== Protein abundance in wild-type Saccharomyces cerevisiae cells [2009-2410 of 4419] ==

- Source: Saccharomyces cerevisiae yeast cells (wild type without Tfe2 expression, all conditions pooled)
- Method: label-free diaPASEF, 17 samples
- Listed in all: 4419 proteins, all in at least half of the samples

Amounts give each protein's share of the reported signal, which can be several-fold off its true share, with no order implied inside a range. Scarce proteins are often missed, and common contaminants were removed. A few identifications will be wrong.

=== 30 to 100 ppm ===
Gene,Accession,Protein
ABD1,P32783,mRNA cap guanine-N(7) methyltransferase
ADH5,P38113,Alcohol dehydrogenase 5
ADP1,P25371,Probable ATP-dependent permease
AIM14,P53109,Probable metalloreductase AIM14
AIM39,Q08223,"Altered inheritance of mitochondria protein 39, mitochondrial"
AIM4,P38305,Altered inheritance of mitochondria protein 4
AIM46,P38885,"Altered inheritance of mitochondria protein 46, mitochondrial"
AIM6,Q07716,Altered inheritance of mitochondria protein 6
ALB1,P47019,Ribosome biogenesis protein ALB1
ALG11,P53954,"GDP-Man:Man(3)GlcNAc(2)-PP-Dol alpha-1,2-mannosyltransferase"
ALG13,P53178,UDP-N-acetylglucosamine transferase subunit ALG13
ALY1,P36117,Arrestin-related trafficking adapter 6
APD1,P38281,Actin patches distal protein 1
APL5,Q08951,AP-3 complex subunit delta
APL6,P46682,AP-3 complex subunit beta
APN1,P22936,Apurinic-apyrimidinic endonuclease 1
APS2,Q00381,AP-2 complex subunit sigma
ARG2,P40360,"Amino-acid acetyltransferase, mitochondrial"
ARL3,Q02804,ADP-ribosylation factor-like protein 3
ARP8,Q12386,Actin-like protein ARP8
ASG1,P40467,Activator of stress genes 1
ATG33,Q06485,Autophagy-related protein 33
ATG44,Q2V2P4,Mitofissin
ATP10,P18496,Mitochondrial ATPase complex subunit ATP10
ATP23,P53722,Mitochondrial inner membrane protease ATP23
AVL9,Q12500,Late secretory pathway protein AVL9
AVT1,P47082,Vacuolar amino acid transporter 1
BEM1,P29366,Bud emergence protein 1
BET2,P20133,Geranylgeranyl transferase type-2 subunit beta
BFR2,Q06631,Protein BFR2
BIM1,P40013,Protein BIM1
BOI1,P38041,BEM1-interacting protein 1
BOI2,P39969,BEM1-interacting protein 2
BOS1,P25385,Protein transport protein BOS1
BPL1,P48445,Biotin--protein ligase
BPT1,P14772,Bile pigment transporter 1
BUD20,Q08004,Bud site selection protein 20
BUD22,Q04347,Bud site selection protein 22
BUD32,P53323,EKC/KEOPS complex subunit BUD32
BUD6,P41697,Bud site selection protein 6
CAT5,P41735,"5-demethoxyubiquinone hydroxylase, mitochondrial"
CBF1,P17106,Centromere-binding protein 1
CBP2,P03874,Cytochrome B pre-mRNA-processing protein 2
CCR4,P31384,CCR4-Not complex 3'-5'-exoribonuclease subunit Ccr4
CDC34,P14682,Ubiquitin-conjugating enzyme E2-34 kDa
CDC53,Q12018,Cell division control protein 53
CDC8,P00572,Thymidylate kinase
CET1,O13297,mRNA-capping enzyme subunit beta
CHD1,P32657,Chromo domain-containing protein 1
CKA1,P15790,Casein kinase II subunit alpha
CNM67,P53865,Chaotic nuclear migration protein 67
CNS1,P33313,Hsp70/Hsp90 co-chaperone CNS1
COG5,P53951,Conserved oligomeric Golgi complex subunit 5
COG7,P53195,Conserved oligomeric Golgi complex subunit 7
COX10,P21592,"Protoheme IX farnesyltransferase, mitochondrial"
COX11,P19516,"Cytochrome c oxidase assembly protein COX11, mitochondrial"
COY1,P34237,Protein CASP
CPR7,P47103,Peptidyl-prolyl cis-trans isomerase CYP7
CRC1,Q12289,Mitochondrial carnitine carrier
CSE1,P33307,Importin alpha re-exporter
CSN12,P47130,Cop9 signalosome complex subunit 12
CST6,P40535,ATF/CREB activator 2
CTF4,Q01454,DNA polymerase alpha-binding protein
CYC2,P38909,Cytochrome c mitochondrial import factor CYC2
DAS2,Q12084,Putative uridine kinase DAS2
DBP6,P53734,ATP-dependent RNA helicase DBP6
DCS2,Q12123,Inactive diphosphatase DCS2
DEG1,P31115,tRNA pseudouridine(38/39) synthase
DIC1,Q06143,Mitochondrial dicarboxylate transporter
DIP2,Q12220,U3 small nucleolar RNA-associated protein 12
DNF1,P32660,Phospholipid-transporting ATPase DNF1
DPB3,P27344,DNA polymerase epsilon subunit C
DPH2,P32461,2-(3-amino-3-carboxypropyl)histidine synthase subunit 2
DRS2,P39524,Phospholipid-transporting ATPase DRS2
DSL1,P53847,Protein transport protein DSL1
DUO1,P53168,DASH complex subunit DUO1
"DUR1,2",P32528,Urea amidolyase
DUS1,P53759,tRNA-dihydrouridine(16/17) synthase [NAD(P)(+)]
EAF3,Q12432,Chromatin modification-related protein EAF3
ECI1,Q05871,"3,2-trans-enoyl-CoA isomerase"
ECM1,P39715,Shuttling pre-60S factor ECM1
ECM29,P38737,Proteasome component ECM29
ECT1,P33412,Ethanolamine-phosphate cytidylyltransferase
EDC3,P39998,Enhancer of mRNA-decapping protein 3
ELP6,Q04868,Elongator complex protein 6
ENA1,P13587,Sodium/potassium exporting P-type ATPase 1
ENT1,Q12518,Epsin-1
ERG25,P53045,C-4 methylsterol oxidase ERG25
ERG7,P38604,Lanosterol synthase ERG7
ERG8,P24521,Phosphomevalonate kinase
ERO1,Q03103,Endoplasmic oxidoreductin-1
ERP4,Q12450,Protein ERP4
ERV2,Q12284,FAD-linked sulfhydryl oxidase ERV2
ERV46,P39727,ER-derived vesicles protein ERV46
EXO70,P19658,Exocyst complex component EXO70
FAA2,P39518,Long-chain-fatty-acid--CoA ligase 2
FAA3,P39002,Long-chain-fatty-acid--CoA ligase 3
FAL1,Q12099,ATP-dependent RNA helicase FAL1
FAP7,Q12055,Adenylate kinase isoenzyme 6 homolog FAP7
FBP26,P32604,"Fructose-2,6-bisphosphatase"
FDC1,Q03034,Ferulic acid decarboxylase 1
FLC3,P53121,Putative flavin carrier protein 3
FMP10,P40098,Uncharacterized mitochondrial membrane protein FMP10
FMS1,P50264,Polyamine oxidase FMS1
FUN14,P18411,Protein FUN14
FZO1,P38297,Mitofusin FZO1
GAA1,P39012,GPI transamidase component GAA1
GAP1,P19145,General amino-acid permease GAP1
GCN4,P03069,General control transcription factor GCN4
GCV2,P49095,"Glycine dehydrogenase (decarboxylating), mitochondrial"
GDE1,Q02979,Glycerophosphocholine phosphodiesterase GDE1
GGA1,Q06336,ADP-ribosylation factor-binding protein GGA1
GIM4,P40005,Prefoldin subunit 2
GLC8,P41818,Protein GLC8
GNT1,Q12096,Glucose N-acetyltransferase 1
GPC1,P48236,Glycerophosphocholine acyltransferase 1
GRX1,P25373,Glutaredoxin-1
GTR2,P53290,GTP-binding protein GTR2
GTS1,P40956,Protein GTS1
GYP7,P48365,GTPase-activating protein GYP7
HAT1,Q12341,Histone acetyltransferase type B catalytic subunit
HBN1,Q96VH4,Putative nitroreductase HBN1
HDA1,P53973,Histone deacetylase HDA1
HEL2,Q05580,E3 ubiquitin-protein ligase HEL2
HEM14,P40012,Protoporphyrinogen oxidase
HEM4,P06174,Uroporphyrinogen-III synthase
HER2,Q03557,"Glutamyl-tRNA(Gln) amidotransferase subunit A, mitochondrial"
HMX1,P32339,Heme-binding protein HMX1
HPM1,P40481,Histidine protein methyltransferase 1
HRD3,Q05787,ERAD-associated E3 ubiquitin-protein ligase component HRD3
HRR25,P29295,Casein kinase I homolog HRR25
HST2,P53686,NAD-dependent protein deacetylase HST2
HUB1,Q6Q546,Ubiquitin-like modifier HUB1
IBA57,P47158,"Iron-sulfur cluster assembly factor IBA57, mitochondrial"
IDP3,P53982,Isocitrate dehydrogenase [NADP]
IGO1,P53897,mRNA stability protein IGO1
IGO2,Q9P305,mRNA stability protein IGO2
IMH1,Q06704,Golgin IMH1
INM1,P38710,Inositol monophosphatase 1
INO80,P53115,Chromatin-remodeling ATPase INO80
ISN1,Q99312,IMP-specific 5'-nucleotidase 1
KAP114,P53067,Importin subunit beta-5
KCS1,Q12494,Inositol hexakisphosphate kinase 1
KEL3,Q08979,Kelch repeat-containing protein 3
KIN28,P06242,Serine/threonine-protein kinase KIN28
KOG1,P38873,Target of rapamycin complex 1 subunit KOG1
LAS17,Q12446,Proline-rich protein LAS17
LCB4,Q12246,Sphingoid long chain base kinase 4
LCL2,Q08045,Long chronological lifespan protein 2
LDB19,Q12502,Protein LDB19
LEC1,Q06839,PX domain-containing protein LEC1
LEU9,Q12166,"2-isopropylmalate synthase 2, mitochondrial"
LSM1,P47017,LSM1-LSM7 complex subunit LSM1
LST8,P41318,Target of rapamycin complex subunit LST8
LTE1,P07866,Guanine nucleotide exchange factor LTE1
MAK11,P20484,Protein MAK11
MAM3,Q12296,Protein MAM3
MCM7,P38132,DNA replication licensing factor MCM7
MDM20,Q12387,N-terminal acetyltransferase B complex subunit MDM20
MDR1,P53258,GTPase-activating protein GYP2
MEF2,P39677,"Ribosome-releasing factor 2, mitochondrial"
MGS1,P40151,DNA-dependent ATPase MGS1
MIG1,P27705,Regulatory protein MIG1
MOB1,P40484,DBF2 kinase activator protein MOB1
MOG1,P47123,Nuclear import protein MOG1
MPP10,P47083,U3 small nucleolar RNA-associated protein MPP10
MRD1,Q06106,Multiple RNA-binding domain-containing protein 1
MRM1,P25270,"rRNA methyltransferase 1, mitochondrial"
MRP17,P28778,Small ribosomal subunit protein bS6m
MRP49,P32388,Large ribosomal subunit protein mL61
MRPL31,P14063,Large ribosomal subunit protein mL60
MRPL9,P31334,Large ribosomal subunit protein uL3m
MRS1,P07266,Mitochondrial RNA-splicing protein MRS1
MSC3,Q05812,Meiotic sister-chromatid recombination protein 3
MSF1,P08425,"Phenylalanine--tRNA ligase, mitochondrial"
MSH2,P25847,DNA mismatch repair protein MSH2
MSK1,P32048,"Lysine--tRNA ligase, mitochondrial"
MSS2,P40990,"Protein MSS2, mitochondrial"
MTG1,Q03151,Mitochondrial GTPase 1
MTR3,P48240,Exosome complex component MTR3
MXR2,P25566,Peptide methionine sulfoxide reductase 2
MYO3,P36006,Myosin-3
NBA1,Q08229,Protein NBA1
NCR1,Q12200,NPC intracellular sterol transporter 1-related protein 1
NGL1,Q08213,RNA exonuclease NGL1
NGL2,Q03264,RNA exonuclease NGL2
NMD5,P46970,Nonsense-mediated mRNA decay protein 5
NNR1,P40165,NAD(P)H-hydrate epimerase
NOC3,Q07896,Nucleolar complex-associated protein 3
NOP15,P53927,Ribosome biogenesis protein 15
NOP16,P40007,Nucleolar protein 16
NOP9,P47077,Nucleolar protein 9
NOT5,Q12514,General negative regulator of transcription subunit 5
NPL4,P33755,Nuclear protein localization protein 4
NPR1,P22211,Nitrogen permease reactivator protein
NPY1,P53164,NAD-capped RNA hydrolase NPY1
NST1,P53935,Stress response protein NST1
NTA1,P40354,Protein N-terminal amidase
NUP133,P36161,Nucleoporin NUP133
NUP170,P38181,Nucleoporin NUP170
NUP82,P40368,Nucleoporin NUP82
NUP84,P52891,Nucleoporin NUP84
OAR1,P35731,3-oxoacyl-[acyl-carrier-protein] reductase
OCA2,P53949,Tyrosine-protein phosphatase-like protein OCA2
OPY1,P38271,Pleckstrin homology domain protein OPY1
OSH3,P38713,Oxysterol-binding protein homolog 3
OSH6,Q02201,Oxysterol-binding protein homolog 6
OXA1,P39952,Mitochondrial inner membrane protein OXA1
PAP2,P53632,Poly(A) RNA polymerase protein 2
PBA1,Q05778,Proteasome chaperone 1
PBS2,P08018,MAP kinase kinase PBS2
PBY1,P38254,Probable tubulin--tyrosine ligase PBY1
PCK1,P10963,Phosphoenolpyruvate carboxykinase (ATP)
PEP5,P12868,E3 ubiquitin-protein ligase PEP5
PET127,P32606,Putative mitochondrial translation system component PET127
PEX2,P32800,Peroxisomal biogenesis factor 2
PEX22,P39718,Peroxisome assembly protein 22
PEX3,P28795,Peroxisomal biogenesis factor 3
PFK26,P40433,6-phosphofructo-2-kinase 1
PHO90,P39535,Low-affinity phosphate transporter PHO90
PHO91,P27514,Low-affinity phosphate transporter PHO91
PIB2,P53191,Glutamine sensor PIB2
PIN2,Q12057,[PSI+] induction protein 2
PLP1,Q04004,Phosducin-like protein 1
POA1,P38218,ADP-ribose 1''-phosphate phosphatase
POF1,P25576,Nicotinamide mononucleotide adenylyltransferase
POL1,P13382,DNA polymerase alpha catalytic subunit A
POL12,P38121,DNA polymerase alpha subunit B
POL3,P15436,DNA polymerase delta catalytic subunit
POL31,P46957,DNA polymerase delta small subunit
PPM2,Q08282,tRNA wybutosine-synthesizing protein 4
PPT1,P53043,Serine/threonine-protein phosphatase T
PRI1,P10363,DNA primase small subunit
PSD2,P53037,Phosphatidylserine decarboxylase proenzyme 2
PSY2,P40164,Serine/threonine-protein phosphatase 4 regulatory subunit 3
PTH2,P34222,Peptidyl-tRNA hydrolase 2
PTK2,P47116,Serine/threonine-protein kinase PTK2/STK2
PTM1,P32857,Membrane protein PTM1
PXR1,P53335,Protein PXR1
RAT1,Q02792,5'-3' exoribonuclease 2
RAV1,P47104,Regulator of V-ATPase in vacuolar membrane protein 1
RDH54,P38086,DNA repair and recombination protein RDH54
RDS3,Q06835,Pre-mRNA-splicing factor RDS3
REF2,P42073,RNA end formation protein 2
REI1,P38344,Cytoplasmic 60S subunit biogenesis factor REI1
REX2,P54964,"Oligoribonuclease, mitochondrial"
RHO4,Q00246,GTP-binding protein RHO4
RIA1,P53893,Ribosome assembly protein 1
RIX1,P38883,Pre-rRNA-processing protein RIX1
RNA15,P25299,mRNA 3'-end-processing protein RNA15
ROT2,P38138,Glucosidase 2 subunit alpha
ROY1,Q04847,Non-SCF-type F-box protein ROY1
RPB3,P16370,DNA-directed RNA polymerase II subunit RPB3
RPC37,P36121,DNA-directed RNA polymerase III subunit RPC5
RPN14,P53196,26S proteasome regulatory subunit RPN14
RPO41,P13433,"DNA-directed RNA polymerase, mitochondrial"
RRG1,Q12167,"Required for respiratory growth protein 1, mitochondrial"
RRG9,P40156,"Required for respiratory growth protein 9, mitochondrial"
RRP14,P36080,Ribosomal RNA-processing protein 14
RRP36,Q12481,rRNA biogenesis protein RRP36
RRP4,P38792,Exosome complex component RRP4
RSA4,P25382,Ribosome assembly protein 4
RSC2,Q06488,Chromatin structure-remodeling complex subunit RSC2
RSC3,Q06639,Chromatin structure-remodeling complex protein RSC3
RSC30,P38781,Chromatin structure-remodeling complex protein RSC30
RSE1,Q04693,Pre-mRNA-splicing factor RSE1
RSM22,P36056,"Ribosome assembly protein RSM22, mitochondrial"
RTC5,Q12108,Restriction of telomere capping protein 5
RTC6,O14464,Large ribosomal subunit protein bL36m
RTS1,P38903,Serine/threonine-protein phosphatase 2A 56 kDa regulatory subunit delta isoform
RTT103,Q05543,Regulator of Ty1 transposition protein 103
RUP1,Q12242,UBA domain-containing protein RUP1
RXT2,P38255,Transcriptional regulatory protein RXT2
SAM37,P50110,Sorting assembly machinery 37 kDa subunit
SAP190,P36123,SIT4-associating protein SAP190
SCH9,P11792,Serine/threonine-protein kinase SCH9
SCT1,P32784,Glycerol-3-phosphate O-acyltransferase 1
SCW11,P53189,Probable family 17 glucosidase SCW11
SEA4,P38164,SEH-associated protein 4
SEC11,P15367,Signal peptidase complex catalytic subunit SEC11
SEC3,P33332,Exocyst complex component SEC3
SED5,Q01590,Integral membrane protein SED5
SEG1,Q04279,Eisosome protein SEG1
SEN1,Q00416,Helicase SEN1
SFB2,P53953,SED5-binding protein 2
SHE3,P38272,SWI5-dependent HO expression protein 3
SHE9,Q04172,"Sensitive to high expression protein 9, mitochondrial"
SIS2,P36024,Phosphopantothenoylcysteine decarboxylase subunit SIS2
SIW14,P53965,Inositol diphosphatase SIW14
SKG3,Q06315,Protein SKG3
SKI2,P35207,Antiviral helicase SKI2
SKI8,Q02793,Antiviral protein SKI8
SLM4,P38247,Protein SLM4
SLM5,P25345,"Asparagine--tRNA ligase, mitochondrial"
SLS1,P42900,"Sigma-like sequence protein 1, mitochondrial"
SLY1,P22213,Protein SLY1
SMB1,P40018,Small nuclear ribonucleoprotein-associated protein B
SMC1,P32908,Structural maintenance of chromosomes protein 1
SMC2,P38989,Structural maintenance of chromosomes protein 2
SMD1,Q02260,Small nuclear ribonucleoprotein Sm D1
SMM1,P53720,tRNA-dihydrouridine(20) synthase [NAD(P)+]
SMY1,P32364,Kinesin-related protein SMY1
SNF7,P39929,Vacuolar-sorting protein SNF7
SNX4,P47057,Sorting nexin-4
SNZ3/SNZ2,P43545,Probable pyridoxal 5'-phosphate synthase subunit SNZ3
SOL1,P50278,6-phosphogluconolactonase-like protein 1
SPA2,P23201,Protein SPA2
SPC2,Q04969,Signal peptidase complex subunit 2
SRB2,P34162,Mediator of RNA polymerase II transcription subunit 20
SRL2,Q12020,Protein SRL2
SRO7,Q12038,Lethal(2) giant larvae protein homolog SRO7
SSL2,Q00578,General transcription and DNA repair factor IIH helicase/translocase subunit XPB/SSL2
SSM4,P40318,ERAD-associated E3 ubiquitin-protein ligase DOA10
STE4,P18851,Guanine nucleotide-binding protein subunit beta
STP22,P25604,Suppressor protein STP22 of temperature-sensitive alpha-factor receptor and arginine permease
SUA7,P29055,Transcription initiation factor IIB
SUR2,P38992,Sphingolipid C4-hydroxylase SUR2
SWA2,Q06677,Auxilin-like clathrin uncoating factor SWA2
SWD2,P36104,COMPASS component SWD2
SWI1,P09547,SWI/SNF chromatin-remodeling complex subunit SWI1
SWI3,P32591,SWI/SNF complex subunit SWI3
SWP82,P43554,SWI/SNF global transcription activator complex subunit SWP82
SYO1,Q07395,Synchronized import protein 1
TAE1,P38340,Alpha N-terminal protein methyltransferase 1
TAF10,Q12030,SAGA complex/transcription factor TFIID complex subunit TAF10
TFA2,P36145,Transcription initiation factor IIE subunit beta
TFC4,P33339,Transcription factor tau 131 kDa subunit
TFC7,Q12415,Transcription factor tau 55 kDa subunit
TFG1,P41895,Transcription initiation factor IIF subunit alpha
TIM11,P81449,"ATP synthase subunit e, mitochondrial"
TIM13,P53299,Mitochondrial import inner membrane translocase subunit TIM13
TIP41,Q12199,Type 2A phosphatase activator TIP41
TMA20,P89886,Translation machinery-associated protein 20
TMA64,Q04600,Translation machinery-associated protein 64
TMT1,P32643,Trans-aconitate 3-methyltransferase
TOS7,Q08157,Uncharacterized membrane protein TOS7
TPO3,Q06451,Polyamine transporter 3
TPT1,Q12272,tRNA 2'-phosphotransferase
TRA1,P38811,SAGA complex/NuA4 acetyltransferase complex subunit TRA1
TRM2,P33753,tRNA (uracil(54)-C(5))-methyltransferase
TRM3,Q07527,tRNA (guanosine(18)-2'-O)-methyltransferase
TRM5,P38793,tRNA (guanine(37)-N(1))-methyltransferase
TRM732,Q03496,tRNA (32-2'-O)-methyltransferase regulator TRM732
TRS120,Q04183,Trafficking protein particle complex II-specific subunit 120
TRX1,P22217,Thioredoxin-1
TSR3,Q12094,18S rRNA aminocarboxypropyltransferase
TVP38,P36164,Golgi apparatus membrane protein TVP38
UBC9,P50623,SUMO-conjugating enzyme UBC9
UBP15,P50101,Ubiquitin carboxyl-terminal hydrolase 15
UBR1,P19812,E3 ubiquitin-protein ligase UBR1
UFD4,P33202,Ubiquitin fusion degradation protein 4
UGA2,P38067,Succinate-semialdehyde dehydrogenase [NADP(+)]
UIP4,Q08926,ULP1-interacting protein 4
ULP1,Q02724,Ubiquitin-like-specific protease 1
URB1,P34241,Nucleolar pre-ribosomal-associated protein 1
URK1,P27515,Uridine kinase
USO1,P25386,Intracellular protein transport protein USO1
UTP11,P34247,U3 small nucleolar RNA-associated protein 11
UTP20,P35194,U3 small nucleolar RNA-associated protein 20
VID30,P53076,GID complex subunit 1
VPH2,P32341,Vacuolar ATPase assembly integral membrane protein VPH2
VPS15,P22219,Serine/threonine-protein kinase VPS15
VPS17,P32913,Vacuolar protein sorting-associated protein 17
VPS27,P40343,Vacuolar protein sorting-associated protein 27
VPS51,P36116,Vacuolar protein sorting-associated protein 51
VRP1,P37370,Verprolin
VTA1,Q06263,Vacuolar protein sorting-associated protein VTA1
YAK1,P14680,Dual specificity protein kinase YAK1
YAR066W/YHR214W,P0CX18,Putative GPI-anchored protein YAR066W
YAT1,P80235,Putative mitochondrial carnitine O-acetyltransferase
YBL055C,P34220,Deoxyribonuclease Tat-D
YBL059W,P34224,Uncharacterized protein YBL059W
YBR287W,P38355,Uncharacterized transporter YBR287W
YCL012C,Q8J0M4,UPF0357 protein YCL012C
YCR043C,P25361,Uncharacterized protein YCR043C
YDL085C-A,Q3E7B7,SERF-like protein YDL085C-A
YDR381C-A,Q3E6R5,Uncharacterized mitochondrial outer membrane protein YDR381C-A
YFR006W,P43590,Uncharacterized peptidase YFR006W
YGL117W,P53133,Uncharacterized protein YGL117W
YGR111W,P53265,Uncharacterized protein YGR111W
YGR210C,P42942,Uncharacterized GTP-binding protein YGR210C
YHR045W,P38775,Putative uncharacterized protein YHR045W
YIM1,P28625,Protein YIM1
YJL133C-A,Q3E7A3,Uncharacterized protein YJL133C-A
YJR142W,P47173,Uncharacterized protein YJR142W
YJR149W,P47177,Putative nitronate monooxygenase
YKL069W,P36088,Free methionine-R-sulfoxide reductase
YLL054C,Q12244,Uncharacterized transcriptional regulatory protein YLL054C
YLR118C,Q12354,Acyl-protein thioesterase 1
YLR287C,Q05881,Uncharacterized protein YLR287C
YLR419W,Q06698,Putative ATP-dependent RNA helicase YLR419W
YMR074C,Q04773,Uncharacterized protein YMR074C
YMR295C,Q03559,Uncharacterized protein YMR295C
YNL035C,P53962,Uncharacterized WD repeat-containing protein YNL035C
YNL040W,P53960,Putative alanyl-tRNA editing protein alaX
YNL108C,P53929,Uncharacterized protein YNL108C
YNL115C,P53925,Uncharacterized vacuolar membrane protein YNL115C
YNR066C,P53752,Uncharacterized membrane glycoprotein YNR066C
YOR1,P53049,Oligomycin resistance ATP-dependent permease YOR1
YPQ1,Q12010,Vacuolar lysine transporter YPQ1
YPR172W,Q06608,Pyridoxamine 5'-phosphate oxidase homolog
ZNG1,P53729,Zinc-regulated GTPase metalloprotein activator 1